Title: RNA-directed RNA polymerase catalytic subunit (PB1) in Influenza A virus [Q2VC92]

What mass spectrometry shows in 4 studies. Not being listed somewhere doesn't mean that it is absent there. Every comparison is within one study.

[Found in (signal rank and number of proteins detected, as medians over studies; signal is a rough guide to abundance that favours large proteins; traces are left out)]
  A549 cells (Homo sapiens with Influenza A virus) | #250 of 6800 (2 studies, 210 to 300)
  iPSC-derived neurons (Homo sapiens with Influenza A virus) | #1700 of 8200 (1 study)

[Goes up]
  PR8 wild-type influenza A virus infection vs mock, in human A549 cells: 220-fold (n=6)
  PR8 virus with NS1 F103/M106 infection vs mock, in human A549 cells: 280-fold (n=6)
  NS1 G184R vs NS1 G184 virus (S103/I106 background), in human A549 cells: 1.7-fold (n=6)
  NS1 G184R vs NS1 G184 virus (F103/M106 background), in human A549 cells: 1.6-fold (n=6)
  influenza A virus infection (18 h) vs mock, in human A549 cells: 33-fold (n=3)

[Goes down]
  NS1 G184R vs NS1 G184 virus (dsRNA-binding mutant, F103/M106 background), in human A549 cells: 1.9-fold (n=6)

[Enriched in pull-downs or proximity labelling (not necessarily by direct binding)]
  PB2-FLAG virus pull-down vs untagged virus pull-down, in wild-type cells, in anti-FLAG pull-downs from human haploid cells infected with influenza A/PR8 virus: 76-fold (n=9)
  PB2-FLAG virus pull-down vs untagged virus pull-down, in ANP32 knockout cells, in anti-FLAG pull-downs from human haploid cells infected with influenza A/PR8 virus: 1000-fold (n=9)